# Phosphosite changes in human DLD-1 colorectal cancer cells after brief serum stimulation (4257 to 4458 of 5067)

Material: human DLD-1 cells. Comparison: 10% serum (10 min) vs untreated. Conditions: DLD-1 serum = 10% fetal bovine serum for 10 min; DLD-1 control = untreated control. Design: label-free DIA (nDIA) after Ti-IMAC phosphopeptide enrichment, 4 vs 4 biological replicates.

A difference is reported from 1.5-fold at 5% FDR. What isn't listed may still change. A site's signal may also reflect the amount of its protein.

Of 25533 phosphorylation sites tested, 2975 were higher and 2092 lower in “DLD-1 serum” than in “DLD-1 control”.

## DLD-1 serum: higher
gene,residue,accession,factor,replicates agreeing
MIDEAS,T687,Q6PJG2,2.1x,4/4
CC2D1A,S239,Q6P1N0,2.1x,4/4
CDCA5,S83,Q96FF9,2.1x,4/4
TBC1D4,S588,O60343,2.1x,4/4
EHBP1,S1019,Q8NDI1,2.1x,4/4
EMD,S49,P50402,2.1x,4/4
MTUS1,S1255,Q9ULD2,2.1x,4/4
NUP98,S673,P52948,2.1x,4/4
ARHGEF12,S178,Q9NZN5,2.1x,4/4
UBR5,S110,O95071,2.1x,4/4
IRAK1,S131,P51617,2.1x,4/4
POLDIP3,S275,Q9BY77,2.1x,4/4
XPR1,S668,Q9UBH6,2.1x,4/4
NMT1,S83,P30419,2.1x,4/4
DTX2,S236,Q86UW9,2.1x,4/4
PCNT,S610,O95613,2.1x,4/4
ANAPC1,S555,Q9H1A4,2.1x,4/4
TNKS1BP1,S836,Q9C0C2,2.1x,4/4
TMEM131,S1863,Q92545,2.1x,4/4
PARD3,S715,Q8TEW0,2.1x,4/4
RAB11B,S42,Q15907,2.1x,4/4
CEP85,S17,Q6P2H3,2.1x,4/4
NHSL3,S612,Q9P206,2.1x,4/4
WDR62,S1342,O43379,2.1x,4/4
ZZEF1,S1518,O43149,2.1x,4/4
LAD1,S356,O00515,2.1x,4/4
MTDH,S298,Q86UE4,2.1x,4/4
ARHGAP19,S422,Q14CB8,2.1x,4/4
SHROOM3,S913,Q8TF72,2.1x,4/4
CEP170,S1160,Q5SW79,2.1x,4/4
NQO1,S82,P15559,2.1x,4/4
RAB3IP,Y85,Q96QF0,2.1x,4/4
NUP98,S623,P52948,2.1x,4/4
STARD13,S589,Q9Y3M8,2.1x,4/4
AGFG1,S293,P52594,2.1x,4/4
PI4K2A,Y465,Q9BTU6,2.1x,4/4
NHSL3,S161,Q9P206,2.1x,4/4
INCENP,S894,Q9NQS7,2.1x,4/4
MEF2A,S494,Q02078,2.1x,4/4
MISP,S430,Q8IVT2,2.1x,4/4
CLCC1,S438,Q96S66,2.1x,4/4
EIF4ENIF1,S513,Q9NRA8,2.1x,4/4
DENND5A,S193,Q6IQ26,2.1x,4/4
NEK9,S793,Q8TD19,2.1x,4/4
MTMR14,S530,Q8NCE2,2.1x,4/4
STIL,S753,Q15468,2.1x,4/4
TNKS1BP1,S691,Q9C0C2,2.1x,4/4
PHRF1,S814,Q9P1Y6,2.1x,4/4
TNRC18,S1878,O15417,2.1x,4/4
DAGLB,S584,Q8NCG7,2.1x,4/4
SPECC1L,S887,Q69YQ0,2.1x,4/4
CRTC2,S433,Q53ET0,2.1x,4/4
LMNB2,T34,Q03252,2.1x,4/4
MTFR2,S305,Q6P444,2.1x,4/4
PROSER2,S43,Q86WR7,2.1x,4/4
LSR,S464,Q86X29,2.1x,4/4
PHLDB1,S430,Q86UU1,2.1x,4/4
TP53BP2,S569,Q13625,2.1x,4/4
SRGAP1,S1010,Q7Z6B7,2.1x,4/4
EPN1,S435,Q9Y6I3,2.1x,4/4
PROSER1,S613,Q86XN7,2.1x,4/4
LMO7,S805,Q8WWI1,2.1x,4/4
KIAA0586,S822,Q9BVV6,2.1x,4/4
DCBLD1,S556,Q8N8Z6,2.1x,4/4
PRR5L,S28,Q6MZQ0,2.1x,4/4
PHLDB2,T550,Q86SQ0,2.1x,4/4
SETD2,S754,Q9BYW2,2.1x,4/4
ALKBH5,S361,Q6P6C2,2.1x,4/4
GIGYF1,S28,O75420,2.1x,4/4
MARK3,S419,P27448,2.1x,4/4
DENND1B,S653,Q6P3S1,2.1x,4/4
PEX1,S1209,O43933,2x,4/4
DBNL,S283,Q9UJU6,2x,4/4
USP5,S783,P45974,2x,4/4
ZNF185,S465,O15231,2x,4/4
NHSL1,S1276,Q5SYE7,2x,4/4
HDAC5,S661,Q9UQL6,2x,4/4
FKBP15,S1012,Q5T1M5,2x,4/4
TTF2,S368,Q9UNY4,2x,4/4
NFIA,S319,Q12857,2x,4/4
MICALL2,S153,Q8IY33,2x,4/4
CLSPN,S950,Q9HAW4,2x,4/4
JUN,S63,P05412,2x,4/4
EHMT2,S232,Q96KQ7,2x,4/4
TCF12,S142,Q99081,2x,4/4
ADAM17,T735,P78536,2x,4/4
ZCCHC8,S658,Q6NZY4,2x,4/4
PRRC2B,S416,Q5JSZ5,2x,4/4
MCM8,S630,Q9UJA3,2x,4/4
TKT,S104,P29401,2x,4/4
RTN4,S121,Q9NQC3,2x,4/4
UBAP2,S277,Q5T6F2,2x,4/4
MRTFA,T573,Q969V6,2x,4/4
ZNF292,S1159,O60281,2x,4/4
DIDO1,S1522,Q9BTC0,2x,4/4
CCDC6,S46,Q16204,2x,4/4
CTTNBP2NL,S557,Q9P2B4,2x,4/4
ARHGAP12,S262,Q8IWW6,2x,4/4
FUNDC2,S151,Q9BWH2,2x,4/4
TMEM245,T329,Q9H330,2x,4/4
RAPGEF6,T1507,Q8TEU7,2x,4/4
SRGAP2,S994,O75044,2x,4/4
SPAG9,S705,O60271,2x,4/4
TRIOBP,S1796,Q9H2D6,2x,4/4
EIF4G1,S1231,Q04637,2x,4/4
STK10,S13,O94804,2x,4/4
YAF2,S57,Q8IY57,2x,4/4
ABCC4,S655,O15439,2x,4/4
RAVER1,S524,Q8IY67,2x,4/4
WDR62,T50,O43379,2x,4/4
KLC2,S615,Q9H0B6,2x,4/4
ARHGEF17,S142,Q96PE2,2x,4/4
RBBP8NL,S262,Q8NC74,2x,4/4
NHSL3,S906,Q9P206,2x,4/4
BCL9L,S975,Q86UU0,2x,4/4
SLC20A2,S422,Q08357,2x,4/4
NSD1,S224,Q96L73,2x,4/4
IRF6,S424,O14896,2x,4/4
SIPA1L3,S1135,O60292,2x,4/4
TACC3,S71,Q9Y6A5,2x,4/4
SHTN1,S101,A0MZ66,2x,4/4
NFIB,S364,O00712,2x,4/4
ITPR3,S1843,Q14573,2x,4/4
CLASP1,S646,Q7Z460,2x,4/4
MKI67,T2085,P46013,2x,4/4
RAB3IP,S266,Q96QF0,2x,4/4
PLEKHA7,S118,Q6IQ23,2x,4/4
MAP2,S285,P11137,2x,4/4
MAP2,T290,P11137,2x,4/4
RPS20,T9,P60866,2x,4/4
AMMECR1L,S74,Q6DCA0,2x,4/4
GTF3C1,S1865,Q12789,2x,4/4
SH3GL2,S262,Q99962,2x,4/4
SYTL2,S460,Q9HCH5,2x,4/4
ANKIB1,S304,Q9P2G1,2x,4/4
HJURP,S486,Q8NCD3,2x,4/4
NELFE,S115,P18615,2x,4/4
ADD3,T59,Q9UEY8,2x,4/4
IRF2BPL,S69,Q9H1B7,2x,4/4
PFKFB2,S466,O60825,2x,4/4
PHACTR4,S590,Q8IZ21,2x,4/4
DTX3L,S202,Q8TDB6,2x,4/4
DSN1,S109,Q9H410,2x,4/4
ZNF777,S157,Q9ULD5,2x,4/4
PANK2,S189,Q9BZ23,2x,4/4
STAT3,S727,P40763,2x,4/4
ATF7,S171,P17544,2x,4/4
CTBP2,S365,P56545,2x,4/4
RHPN2,S639,Q8IUC4,2x,4/4
TANC2,S1458,Q9HCD6,2x,4/4
CTTN,S405,Q14247,2x,4/4
RGPD4,S1276,Q7Z3J3,2x,4/4
HAUS6,S867,Q7Z4H7,2x,4/4
EIF2B4,T86,Q9UI10,2x,4/4
RACGAP1,T145,Q9H0H5,2x,4/4
CLSPN,S846,Q9HAW4,2x,4/4
SLC12A2,S77,P55011,2x,4/4
ZC3HC1,S354,Q86WB0,2x,4/4
UBE4B,S101,O95155,2x,4/4
SPAG9,T217,O60271,2x,4/4
NFATC3,S366,Q12968,2x,4/4
HPS4,S355,Q9NQG7,2x,4/4
ARID1A,S604,O14497,2x,4/4
NET1,S21,Q7Z628,1.9x,4/4
AHNAK,T158,Q09666,1.9x,4/4
TEAD3,S148,Q99594,1.9x,4/4
ARHGAP32,S1585,A7KAX9,1.9x,4/4
PXN,S96,P49023,1.9x,4/4
MINDY4,S289,Q4G0A6,1.9x,4/4
PIK3C2A,S259,O00443,1.9x,4/4
ZNF609,T823,O15014,1.9x,4/4
VAPB,S158,O95292,1.9x,4/4
RAB11FIP4,S527,Q86YS3,1.9x,4/4
ABL1,T852,P00519,1.9x,4/4
PXN,S106,P49023,1.9x,4/4
NCOR2,T946,Q9Y618,1.9x,4/4
NT5C2,S511,P49902,1.9x,4/4
SRGAP1,S940,Q7Z6B7,1.9x,4/4
AKAP13,S2709,Q12802,1.9x,4/4
CDCA5,S79,Q96FF9,1.9x,4/4
SNX2,S117,O60749,1.9x,4/4
CHAF1B,T485,Q13112,1.9x,4/4
SMARCC2,T548,Q8TAQ2,1.9x,4/4
SEC16A,S1964,O15027,1.9x,4/4
RPS6KA4,S678,O75676,1.9x,4/4
NUP98,T1070,P52948,1.9x,4/4
VPS26B,T325,Q4G0F5,1.9x,4/4
SEC16A,S2022,O15027,1.9x,4/4
HELZ,S1763,P42694,1.9x,4/4
NUP153,S522,P49790,1.9x,4/4
KDM2A,S718,Q9Y2K7,1.9x,4/4
CRYBG1,S892,Q9Y4K1,1.9x,4/4
PRKAR2A,T54,P13861,1.9x,4/4
NDRG2,S332,Q9UN36,1.9x,4/4
NCOR2,S2057,Q9Y618,1.9x,4/4
ITPKB,S166,P27987,1.9x,4/4
ATG2A,S1327,Q2TAZ0,1.9x,4/4
CLEC16A,S980,Q2KHT3,1.9x,4/4
AFDN,S1721,P55196,1.9x,4/4
LARP7,S298,Q4G0J3,1.9x,4/4
FHOD1,S523,Q9Y613,1.9x,4/4
PHLDB2,S415,Q86SQ0,1.9x,4/4